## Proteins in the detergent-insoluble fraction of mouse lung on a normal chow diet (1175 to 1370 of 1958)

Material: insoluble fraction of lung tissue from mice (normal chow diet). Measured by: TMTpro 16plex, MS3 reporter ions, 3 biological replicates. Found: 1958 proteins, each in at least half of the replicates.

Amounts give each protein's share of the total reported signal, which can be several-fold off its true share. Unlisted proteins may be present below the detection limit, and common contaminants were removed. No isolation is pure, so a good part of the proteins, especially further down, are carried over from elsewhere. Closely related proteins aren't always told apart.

{"Gene": "Dctn4", "Description": "Dynactin subunit 4", "Share (ppm)": 51}
{"Gene": "Hibch", "Description": "3-hydroxyisobutyryl-CoA hydrolase, mitochondrial", "Share (ppm)": 51}
{"Gene": "Farsa", "Description": "Phenylalanine--tRNA ligase alpha subunit", "Share (ppm)": 51}
{"Gene": "Pfdn6", "Description": "Prefoldin subunit 6", "Share (ppm)": 51}
{"Gene": "Lbr", "Description": "Delta(14)-sterol reductase LBR", "Share (ppm)": 51}
{"Gene": "Smc1a", "Description": "Structural maintenance of chromosomes protein 1A", "Share (ppm)": 51}
{"Gene": "Ptgr2", "Description": "Prostaglandin reductase 2", "Share (ppm)": 51}
{"Gene": "Ubqln1", "Description": "Ubiquilin-1", "Share (ppm)": 50}
{"Gene": "Strap", "Description": "Serine-threonine kinase receptor-associated protein", "Share (ppm)": 50}
{"Gene": "Gstt2", "Description": "Glutathione S-transferase theta-2", "Share (ppm)": 50}
{"Gene": "Tfam", "Description": "Transcription factor A, mitochondrial", "Share (ppm)": 50}
{"Gene": "Ssr1", "Description": "Translocon-associated protein subunit alpha", "Share (ppm)": 50}
{"Gene": "Yars1", "Description": "Tyrosine--tRNA ligase, cytoplasmic", "Share (ppm)": 50}
{"Gene": "Rps21", "Description": "Small ribosomal subunit protein eS21", "Share (ppm)": 50}
{"Gene": "Nucb2", "Description": "Nucleobindin-2", "Share (ppm)": 50}
{"Gene": "Sftpc", "Description": "Surfactant protein C", "Share (ppm)": 50}
{"Gene": "Aldh9a1", "Description": "4-trimethylaminobutyraldehyde dehydrogenase", "Share (ppm)": 50}
{"Gene": "Ufm1", "Description": "Ubiquitin-fold modifier 1", "Share (ppm)": 50}
{"Gene": "Rcc2", "Description": "Protein RCC2", "Share (ppm)": 50}
{"Gene": "Rab18", "Description": "Ras-related protein Rab-18", "Share (ppm)": 50}
{"Gene": "Gucy1a1", "Description": "Guanylate cyclase soluble subunit alpha-1", "Share (ppm)": 50}
{"Gene": "Cyria", "Description": "CYFIP-related Rac1 interactor A", "Share (ppm)": 49}
{"Gene": "Eif3b", "Description": "Eukaryotic translation initiation factor 3 subunit B", "Share (ppm)": 49}
{"Gene": "Tpr", "Description": "Nucleoprotein TPR", "Share (ppm)": 49}
{"Gene": "Dazap1", "Description": "DAZ-associated protein 1", "Share (ppm)": 49}
{"Gene": "Rtcb", "Description": "RNA-splicing ligase RtcB homolog", "Share (ppm)": 49}
{"Gene": "Vars1", "Description": "Valine--tRNA ligase", "Share (ppm)": 49}
{"Gene": "Lxn", "Description": "Latexin", "Share (ppm)": 49}
{"Gene": "Psme2", "Description": "Proteasome activator complex subunit 2", "Share (ppm)": 49}
{"Gene": "Vps25", "Description": "Vacuolar protein-sorting-associated protein 25", "Share (ppm)": 49}
{"Gene": "Serinc3", "Description": "Serine incorporator 3", "Share (ppm)": 49}
{"Gene": "Npc2", "Description": "NPC intracellular cholesterol transporter 2", "Share (ppm)": 49}
{"Gene": "Adgre5", "Description": "Adhesion G protein-coupled receptor E5", "Share (ppm)": 49}
{"Gene": "Etfdh", "Description": "Electron transfer flavoprotein-ubiquinone oxidoreductase, mitochondrial", "Share (ppm)": 49}
{"Gene": "Dync1li2", "Description": "Cytoplasmic dynein 1 light intermediate chain 2", "Share (ppm)": 48}
{"Gene": "Eif4g1", "Description": "Eukaryotic translation initiation factor 4 gamma 1", "Share (ppm)": 48}
{"Gene": "Apob", "Description": "Apolipoprotein B-100", "Share (ppm)": 48}
{"Gene": "Bst1", "Description": "ADP-ribosyl cyclase/cyclic ADP-ribose hydrolase 2", "Share (ppm)": 47}
{"Gene": "Caprin1", "Description": "Caprin-1", "Share (ppm)": 47}
{"Gene": "Aoc3", "Description": "Amine oxidase [copper-containing] 3", "Share (ppm)": 47}
{"Gene": "Bzw1", "Description": "eIF5-mimic protein 2", "Share (ppm)": 47}
{"Gene": "Fnbp1l", "Description": "Formin-binding protein 1-like", "Share (ppm)": 47}
{"Gene": "Sec61b", "Description": "Protein transport protein Sec61 subunit beta", "Share (ppm)": 47}
{"Gene": "Hsd17b4", "Description": "Peroxisomal multifunctional enzyme type 2", "Share (ppm)": 47}
{"Gene": "Prpsap1", "Description": "Phosphoribosyl pyrophosphate synthase-associated protein 1", "Share (ppm)": 47}
{"Gene": "Fhod1", "Description": "FH1/FH2 domain-containing protein 1", "Share (ppm)": 47}
{"Gene": "Nqo2", "Description": "Ribosyldihydronicotinamide dehydrogenase [quinone]", "Share (ppm)": 47}
{"Gene": "Psmd14", "Description": "26S proteasome non-ATPase regulatory subunit 14", "Share (ppm)": 46}
{"Gene": "Psmd13", "Description": "26S proteasome non-ATPase regulatory subunit 13", "Share (ppm)": 46}
{"Gene": "Acadsb", "Description": "Short/branched chain specific acyl-CoA dehydrogenase, mitochondrial", "Share (ppm)": 46}
{"Gene": "Ugp2", "Description": "UTP--glucose-1-phosphate uridylyltransferase", "Share (ppm)": 46}
{"Gene": "Lypla2", "Description": "Acyl-protein thioesterase 2", "Share (ppm)": 46}
{"Gene": "Klkb1", "Description": "Plasma kallikrein", "Share (ppm)": 46}
{"Gene": "Arf5", "Description": "ADP-ribosylation factor 5", "Share (ppm)": 46}
{"Gene": "Rock1", "Description": "Rho-associated protein kinase 1", "Share (ppm)": 46}
{"Gene": "Dhx15", "Description": "ATP-dependent RNA helicase DHX15", "Share (ppm)": 46}
{"Gene": "Txndc12", "Description": "Thioredoxin domain-containing protein 12", "Share (ppm)": 46}
{"Gene": "Gpd1l", "Description": "Glycerol-3-phosphate dehydrogenase 1-like protein", "Share (ppm)": 46}
{"Gene": "Smarcc2", "Description": "SWI/SNF complex subunit SMARCC2", "Share (ppm)": 46}
{"Gene": "Psmd6", "Description": "26S proteasome non-ATPase regulatory subunit 6", "Share (ppm)": 46}
{"Gene": "Dtna/Dtnb", "Description": "Dystrobrevin alpha", "Share (ppm)": 46}
{"Gene": "Ptprc", "Description": "Receptor-type tyrosine-protein phosphatase C", "Share (ppm)": 45}
{"Gene": "Bsg", "Description": "Basigin", "Share (ppm)": 45}
{"Gene": "Tomm70", "Description": "Mitochondrial import receptor subunit TOM70", "Share (ppm)": 45}
{"Gene": "Ktn1", "Description": "Kinectin", "Share (ppm)": 45}
{"Gene": "Tsn", "Description": "Translin", "Share (ppm)": 45}
{"Gene": "Vamp3", "Description": "Vesicle-associated membrane protein 3", "Share (ppm)": 45}
{"Gene": "Pin1", "Description": "Peptidyl-prolyl cis-trans isomerase NIMA-interacting 1", "Share (ppm)": 45}
{"Gene": "Saa4", "Description": "Serum amyloid A-4 protein", "Share (ppm)": 45}
{"Gene": "Apaf1", "Description": "Apoptotic protease-activating factor 1", "Share (ppm)": 45}
{"Gene": "Dpp3", "Description": "Dipeptidyl peptidase 3", "Share (ppm)": 45}
{"Gene": "Ddx17", "Description": "Probable ATP-dependent RNA helicase DDX17", "Share (ppm)": 45}
{"Gene": "Ndufv1", "Description": "NADH dehydrogenase [ubiquinone] flavoprotein 1, mitochondrial", "Share (ppm)": 45}
{"Gene": "Hspa4l", "Description": "Heat shock 70 kDa protein 4L", "Share (ppm)": 44}
{"Gene": "Thrap3", "Description": "Thyroid hormone receptor-associated protein 3", "Share (ppm)": 44}
{"Gene": "Apoc3", "Description": "Apolipoprotein C-III", "Share (ppm)": 44}
{"Gene": "Rap1gds1", "Description": "Rap1 GTPase-GDP dissociation stimulator 1", "Share (ppm)": 44}
{"Gene": "Sarnp", "Description": "SAP domain-containing ribonucleoprotein", "Share (ppm)": 44}
{"Gene": "Uchl3/Uchl4", "Description": "Ubiquitin carboxyl-terminal hydrolase isozyme L3", "Share (ppm)": 44}
{"Gene": "Akr1b8/Akr1b7", "Description": "Aldose reductase-related protein 2", "Share (ppm)": 44}
{"Gene": "Ewsr1", "Description": "RNA-binding protein EWS", "Share (ppm)": 44}
{"Gene": "Ptk2", "Description": "Focal adhesion kinase 1", "Share (ppm)": 44}
{"Gene": "Agfg1", "Description": "Arf-GAP domain and FG repeat-containing protein 1", "Share (ppm)": 44}
{"Gene": "Elob", "Description": "Elongin-B", "Share (ppm)": 44}
{"Gene": "Snap23", "Description": "Synaptosomal-associated protein 23", "Share (ppm)": 43}
{"Gene": "Eml2", "Description": "Echinoderm microtubule-associated protein-like 2", "Share (ppm)": 43}
{"Gene": "Fmo3", "Description": "Flavin-containing monooxygenase 3", "Share (ppm)": 43}
{"Gene": "Uqcrq", "Description": "Cytochrome b-c1 complex subunit 8", "Share (ppm)": 43}
{"Gene": "Pgam2", "Description": "Phosphoglycerate mutase 2", "Share (ppm)": 43}
{"Gene": "Slc34a2/Slc34a1", "Description": "Sodium-dependent phosphate transport protein 2B", "Share (ppm)": 43}
{"Gene": "Nipsnap3b", "Description": "Protein NipSnap homolog 3B", "Share (ppm)": 43}
{"Gene": "Letm1", "Description": "Mitochondrial proton/calcium exchanger protein", "Share (ppm)": 43}
{"Gene": "Farp1", "Description": "FERM, ARHGEF and pleckstrin domain-containing protein 1", "Share (ppm)": 43}
{"Gene": "Rarres2", "Description": "Retinoic acid receptor responder protein 2", "Share (ppm)": 43}
{"Gene": "Ilf3", "Description": "Interleukin enhancer-binding factor 3", "Share (ppm)": 43}
{"Gene": "Bag3", "Description": "BAG family molecular chaperone regulator 3", "Share (ppm)": 43}
{"Gene": "Hacd3", "Description": "Very-long-chain (3R)-3-hydroxyacyl-CoA dehydratase 3", "Share (ppm)": 42}
{"Gene": "Psmb4", "Description": "Proteasome subunit beta type-4", "Share (ppm)": 42}
{"Gene": "Ptpn11", "Description": "Tyrosine-protein phosphatase non-receptor type 11", "Share (ppm)": 42}
{"Gene": "Specc1l", "Description": "Cytospin-A", "Share (ppm)": 42}
{"Gene": "Uqcrfs1", "Description": "Cytochrome b-c1 complex subunit Rieske, mitochondrial", "Share (ppm)": 42}
{"Gene": "Hmox2", "Description": "Heme oxygenase 2", "Share (ppm)": 42}
{"Gene": "Rpl35a", "Description": "Large ribosomal subunit protein eL33", "Share (ppm)": 42}
{"Gene": "Aco1", "Description": "Cytoplasmic aconitate hydratase", "Share (ppm)": 42}
{"Gene": "Pgm2", "Description": "Phosphopentomutase", "Share (ppm)": 42}
{"Gene": "Pdxk", "Description": "Pyridoxal kinase", "Share (ppm)": 42}
{"Gene": "Cacna2d1", "Description": "Voltage-dependent calcium channel subunit alpha-2/delta-1", "Share (ppm)": 42}
{"Gene": "Dnajb4", "Description": "DnaJ homolog subfamily B member 4", "Share (ppm)": 42}
{"Gene": "Rmdn2", "Description": "Regulator of microtubule dynamics protein 2", "Share (ppm)": 42}
{"Gene": "Hsd17b12", "Description": "Very-long-chain 3-oxoacyl-CoA reductase", "Share (ppm)": 42}
{"Gene": "Azgp1", "Description": "Zinc-alpha-2-glycoprotein", "Share (ppm)": 42}
{"Gene": "Ppa2", "Description": "Inorganic pyrophosphatase 2, mitochondrial", "Share (ppm)": 42}
{"Gene": "Snrnp70", "Description": "U1 small nuclear ribonucleoprotein 70 kDa", "Share (ppm)": 41}
{"Gene": "Tmed2", "Description": "Transmembrane emp24 domain-containing protein 2", "Share (ppm)": 41}
{"Gene": "Ptpa", "Description": "Serine/threonine-protein phosphatase 2A activator", "Share (ppm)": 41}
{"Gene": "Sun2", "Description": "SUN domain-containing protein 2", "Share (ppm)": 41}
{"Gene": "Kpna3", "Description": "Importin subunit alpha-4", "Share (ppm)": 41}
{"Gene": "Dhrs7", "Description": "Dehydrogenase/reductase SDR family member 7", "Share (ppm)": 41}
{"Gene": "Usp9x", "Description": "Ubiquitin carboxyl-terminal hydrolase 9X", "Share (ppm)": 41}
{"Gene": "Rcn1", "Description": "Reticulocalbin-1", "Share (ppm)": 41}
{"Gene": "Rpl14", "Description": "Large ribosomal subunit protein eL14", "Share (ppm)": 41}
{"Gene": "Mesd", "Description": "LRP chaperone MESD", "Share (ppm)": 41}
{"Gene": "Sbds", "Description": "Ribosome maturation protein SBDS", "Share (ppm)": 41}
{"Gene": "Dnpep", "Description": "Aspartyl aminopeptidase", "Share (ppm)": 41}
{"Gene": "Slc39a4", "Description": "Zinc transporter ZIP4", "Share (ppm)": 41}
{"Gene": "Bpnt1", "Description": "3'(2'),5'-bisphosphate nucleotidase 1", "Share (ppm)": 41}
{"Gene": "Gars1", "Description": "Glycine--tRNA ligase", "Share (ppm)": 41}
{"Gene": "Sec13", "Description": "Protein SEC13 homolog", "Share (ppm)": 41}
{"Gene": "Gltp", "Description": "Glycolipid transfer protein", "Share (ppm)": 40}
{"Gene": "Cd177", "Description": "CD177 antigen", "Share (ppm)": 40}
{"Gene": "Vtn", "Description": "Vitronectin", "Share (ppm)": 40}
{"Gene": "Vps26a", "Description": "Vacuolar protein sorting-associated protein 26A", "Share (ppm)": 40}
{"Gene": "Rap2a", "Description": "Ras-related protein Rap-2a", "Share (ppm)": 40}
{"Gene": "Ppa1", "Description": "Inorganic pyrophosphatase", "Share (ppm)": 40}
{"Gene": "Cd44", "Description": "CD44 antigen", "Share (ppm)": 40}
{"Gene": "Tor1aip1", "Description": "Torsin-1A-interacting protein 1", "Share (ppm)": 40}
{"Gene": "Hcls1", "Description": "Hematopoietic lineage cell-specific protein", "Share (ppm)": 40}
{"Gene": "Rps6", "Description": "Small ribosomal subunit protein eS6", "Share (ppm)": 40}
{"Gene": "Grb2", "Description": "Growth factor receptor-bound protein 2", "Share (ppm)": 40}
{"Gene": "Nptn", "Description": "Neuroplastin", "Share (ppm)": 40}
{"Gene": "Klc1", "Description": "Kinesin light chain 1", "Share (ppm)": 40}
{"Gene": "Jcad", "Description": "Junctional cadherin 5-associated protein", "Share (ppm)": 40}
{"Gene": "Ddost", "Description": "Dolichyl-diphosphooligosaccharide--protein glycosyltransferase 48 kDa subunit", "Share (ppm)": 40}
{"Gene": "Hcfc1", "Description": "Host cell factor 1", "Share (ppm)": 39}
{"Gene": "Txnrd1", "Description": "Thioredoxin reductase 1, cytoplasmic", "Share (ppm)": 39}
{"Gene": "Psmb5", "Description": "Proteasome subunit beta type-5", "Share (ppm)": 39}
{"Gene": "Ckmt1", "Description": "Creatine kinase U-type, mitochondrial", "Share (ppm)": 39}
{"Gene": "Ece1", "Description": "Endothelin-converting enzyme 1", "Share (ppm)": 39}
{"Gene": "Stxbp2", "Description": "Syntaxin-binding protein 2", "Share (ppm)": 39}
{"Gene": "Bcas2", "Description": "Pre-mRNA-splicing factor SPF27", "Share (ppm)": 39}
{"Gene": "Itih3", "Description": "Inter-alpha-trypsin inhibitor heavy chain H3", "Share (ppm)": 39}
{"Gene": "Arl3", "Description": "ADP-ribosylation factor-like protein 3", "Share (ppm)": 39}
{"Gene": "Pals1", "Description": "Protein PALS1", "Share (ppm)": 39}
{"Gene": "Ilf2", "Description": "Interleukin enhancer-binding factor 2", "Share (ppm)": 39}
{"Gene": "Lman2", "Description": "Vesicular integral-membrane protein VIP36", "Share (ppm)": 39}
{"Gene": "Nop58", "Description": "Nucleolar protein 58", "Share (ppm)": 39}
{"Gene": "Lrrc57", "Description": "Leucine-rich repeat-containing protein 57", "Share (ppm)": 39}
{"Gene": "Snrpd2", "Description": "Small nuclear ribonucleoprotein Sm D2", "Share (ppm)": 38}
{"Gene": "Mbl2", "Description": "Mannose-binding protein C", "Share (ppm)": 38}
{"Gene": "Sntb1", "Description": "Beta-1-syntrophin", "Share (ppm)": 38}
{"Gene": "Pdha1", "Description": "Pyruvate dehydrogenase E1 component subunit alpha, somatic form, mitochondrial", "Share (ppm)": 38}
{"Gene": "Snrpd3", "Description": "Small nuclear ribonucleoprotein Sm D3", "Share (ppm)": 38}
{"Gene": "Ptpn6", "Description": "Tyrosine-protein phosphatase non-receptor type 6", "Share (ppm)": 38}
{"Gene": "Coro7", "Description": "Coronin-7", "Share (ppm)": 38}
{"Gene": "Snx3", "Description": "Sorting nexin-3", "Share (ppm)": 38}
{"Gene": "Acyp1", "Description": "Acylphosphatase-1", "Share (ppm)": 38}
{"Gene": "Pycard", "Description": "Apoptosis-associated speck-like protein containing a CARD", "Share (ppm)": 38}
{"Gene": "Lamp3", "Description": "Lysosome-associated membrane glycoprotein 3", "Share (ppm)": 38}
{"Gene": "Svil", "Description": "Supervillin", "Share (ppm)": 37}
{"Gene": "H2-Q8", "Description": "H-2 class I histocompatibility antigen, Q8 alpha chain", "Share (ppm)": 37}
{"Gene": "Pcp4l1", "Description": "Purkinje cell protein 4-like protein 1", "Share (ppm)": 37}
{"Gene": "Casq2", "Description": "Calsequestrin-2", "Share (ppm)": 37}
{"Gene": "App", "Description": "Amyloid-beta precursor protein", "Share (ppm)": 37}
{"Gene": "Psmd7", "Description": "26S proteasome non-ATPase regulatory subunit 7", "Share (ppm)": 37}
{"Gene": "Eng", "Description": "Endoglin", "Share (ppm)": 37}
{"Gene": "Ap1g1", "Description": "AP-1 complex subunit gamma-1", "Share (ppm)": 36}
{"Gene": "Ncald", "Description": "Neurocalcin-delta", "Share (ppm)": 36}
{"Gene": "Sord", "Description": "Sorbitol dehydrogenase", "Share (ppm)": 36}
{"Gene": "Rbbp9", "Description": "Serine hydrolase RBBP9", "Share (ppm)": 36}
{"Gene": "Mmut", "Description": "Methylmalonyl-CoA mutase, mitochondrial", "Share (ppm)": 36}
{"Gene": "Twf1", "Description": "Twinfilin-1", "Share (ppm)": 36}
{"Gene": "Pfdn1", "Description": "Prefoldin subunit 1", "Share (ppm)": 36}
{"Gene": "Eps15l1", "Description": "Epidermal growth factor receptor substrate 15-like 1", "Share (ppm)": 36}
{"Gene": "Fbl", "Description": "rRNA 2'-O-methyltransferase fibrillarin", "Share (ppm)": 35}
{"Gene": "Sf3a1", "Description": "Splicing factor 3A subunit 1", "Share (ppm)": 35}
{"Gene": "Alad", "Description": "Delta-aminolevulinic acid dehydratase", "Share (ppm)": 35}
{"Gene": "Pfdn2", "Description": "Prefoldin subunit 2", "Share (ppm)": 35}
{"Gene": "Carmil1", "Description": "F-actin-uncapping protein LRRC16A", "Share (ppm)": 35}
{"Gene": "Upf1", "Description": "Regulator of nonsense transcripts 1", "Share (ppm)": 35}
{"Gene": "Stk4/Stk3", "Description": "Serine/threonine-protein kinase 4", "Share (ppm)": 35}
{"Gene": "Dnm1l", "Description": "Dynamin-1-like protein", "Share (ppm)": 35}
{"Gene": "Dnajc3", "Description": "DnaJ homolog subfamily C member 3", "Share (ppm)": 35}
{"Gene": "Srsf3", "Description": "Serine/arginine-rich splicing factor 3", "Share (ppm)": 35}
{"Gene": "Cyc1", "Description": "Cytochrome c1, heme protein, mitochondrial", "Share (ppm)": 35}
{"Gene": "Plpbp", "Description": "Pyridoxal phosphate homeostasis protein", "Share (ppm)": 35}
{"Gene": "Scel", "Description": "Sciellin", "Share (ppm)": 35}